## LOC100284078 (Plastid-lipid-associated protein 2), Zea mays

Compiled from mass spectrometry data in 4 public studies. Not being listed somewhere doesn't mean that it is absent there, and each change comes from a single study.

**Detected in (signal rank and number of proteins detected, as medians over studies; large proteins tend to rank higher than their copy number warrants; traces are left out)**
leaf	rank 210 of 1500 (3 studies, 150 to 850)

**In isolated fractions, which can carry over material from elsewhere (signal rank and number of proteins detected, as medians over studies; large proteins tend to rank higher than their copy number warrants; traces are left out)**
leaf, depleted of abundant proteins	rank 240 of 2100 (1 study)

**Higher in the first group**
leaves of popcorn inbred line P2 (high nitrogen use efficiency) at V6 stage | low nitrogen (10% N) vs high nitrogen (100% N) | 2.1x (n=3)
RuBisCO-depleted leaf extracts of maize inbred B73 | drought (10 days) vs well-watered, in inbred B73 | 2.2x (n=3)

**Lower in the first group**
leaves of popcorn maize seedlings of the osmotic-sensitive inbred line 1877-3 | PEG osmotic stress vs control in sensitive line | 2x (n=3)